ELMOD1 (ELMO domain-containing protein 1), Homo sapiens

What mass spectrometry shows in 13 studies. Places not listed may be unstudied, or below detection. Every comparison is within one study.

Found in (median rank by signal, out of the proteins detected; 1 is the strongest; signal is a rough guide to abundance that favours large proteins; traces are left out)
* Purkinje cells; no. 1400 of 3400 (1 study)
* prefrontal cortex; no. 3100 of 8500 (1 study)
* COR-L24 cells; no. 3400 of 8500 (1 study)
* brain; no. 2600 of 3800 (1 study)
* cortical organoids; no. 3400 of 6100 (1 study)
* substantia nigra; no. 3200 of 5000 (2 studies, 2800 to 3700)
* temporal cortex; no. 3700 of 5300 (1 study)
* white matter; no. 4800 of 6900 (1 study)

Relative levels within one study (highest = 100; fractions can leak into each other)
* COR-L24 cells 100

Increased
* 10-week cortical organoids differentiated from human induced pluripotent stem cells vs human induced pluripotent stem cells (UCLiOO017-A-1 line); cortical organoids (IDMA medium) vs undifferentiated iPSCs: quantified only in IDMA organoid (n=3)
* human ReNcell neural stem cells differentiated into neurons; day 3 vs day 0 of neuronal induction, 2D culture: 2-fold (n=2)
* human ReNcell neural stem cells differentiated into neurons; day 18 vs day 0 of neuronal induction, 2D culture: 2.1-fold (n=2)
* skin tape strips from adults with moderate-to-severe atopic dermatitis, abrocitinib arm; abrocitinib 4 weeks vs before treatment, lesional skin: 2.6-fold (n=11)

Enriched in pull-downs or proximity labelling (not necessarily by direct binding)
* anti-ITM2B immunoprecipitates from post-mortem human retina; mouse anti-ITM2B pull-down vs mouse IgG control: 7.2-fold (n=3, technical repeats)

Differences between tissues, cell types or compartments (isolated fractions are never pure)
* extracellular vesicles isolated by density gradient from postmortem brain tissue of individuals with Alzheimer's disease; density fraction 7 (mitochondria-enriched EVs) vs fraction 4 (endo-lysosomal-enriched EVs): 1.6-fold higher (n=8)